Schizosaccharomyces pombe COP9 signalosome complex subunit 2 (csn2)

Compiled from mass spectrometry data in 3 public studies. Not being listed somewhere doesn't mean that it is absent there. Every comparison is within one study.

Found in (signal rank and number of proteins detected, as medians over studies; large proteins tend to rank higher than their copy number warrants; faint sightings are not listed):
cultured cells — rank 2500 of 3600 (1 study)

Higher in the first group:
Schizosaccharomyces pombe whole-cell lysates | phosphate-free medium for 12 h vs before starvation | 1.4-fold
Schizosaccharomyces pombe whole-cell lysates | phosphate-free medium for 24 h vs before starvation | 1.5-fold

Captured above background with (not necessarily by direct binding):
anti-GFP pull-downs from Schizosaccharomyces pombe cells | Epe1-GFP pull-down vs untagged control | quantified only in Epe1-GFP (n=3)